== Os09g0498500 Os09g0498500 protein in Oryza sativa ==

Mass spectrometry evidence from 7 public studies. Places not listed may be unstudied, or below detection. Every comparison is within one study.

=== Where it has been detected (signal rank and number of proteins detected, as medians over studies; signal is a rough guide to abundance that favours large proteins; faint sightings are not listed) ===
  seed — rank 230 of 6000 (1 study)
  seedling — rank 1400 of 4200 (1 study)
  shoot (Oryza sativa with Rhizoctonia solani) — rank 2000 of 4300 (1 study)
  leaf — rank 3100 of 7700 (4 studies, 2000 to 6700)
  shoot — rank 2400 of 4300 (1 study)

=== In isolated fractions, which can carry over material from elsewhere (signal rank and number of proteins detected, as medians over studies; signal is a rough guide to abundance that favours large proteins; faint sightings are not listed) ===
  mature grain, starch granules — rank 120 of 1200 (1 study)

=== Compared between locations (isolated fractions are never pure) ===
  seed vs leaf [Oryza sativa]: 16-fold higher (n=3)